== CYN20-1 Cyclophilin___(1 of 4) K01802 - peptidylprolyl isomerase (E5.2.1.8) in Chlamydomonas reinhardtii ==

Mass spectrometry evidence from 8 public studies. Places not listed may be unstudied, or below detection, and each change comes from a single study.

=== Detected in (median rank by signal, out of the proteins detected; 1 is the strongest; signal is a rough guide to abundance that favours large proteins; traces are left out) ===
cultured cells [rank 390 of 2000 (7 studies, 150 to 1000)]

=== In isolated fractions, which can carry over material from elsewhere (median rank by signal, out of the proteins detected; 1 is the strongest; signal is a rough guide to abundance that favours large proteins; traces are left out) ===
cultured cells, culture medium [rank 54 of 690 (1 study)]

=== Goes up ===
high light for 24 h vs normal light, in Chlamydomonas reinhardtii cells grown photoautotrophically in TP medium (strains CC-124, CC-125 and CC-4375 IFT46::YFP): 1.5× (n=12)